**mus201, FI23547p1 in Drosophila melanogaster**

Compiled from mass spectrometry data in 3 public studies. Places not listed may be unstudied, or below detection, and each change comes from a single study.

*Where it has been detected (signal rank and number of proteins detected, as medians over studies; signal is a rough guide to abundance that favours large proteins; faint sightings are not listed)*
S2R+ cells | rank 1800 of 4200 (1 study)
testis | rank 3900 of 5700 (1 study)

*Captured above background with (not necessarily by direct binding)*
anti-FLAG pull-downs from Drosophila melanogaster ovaries; H2A.Z-FlagHA pull-down vs control pull-down: quantified only in H2A.Z bait (n=3)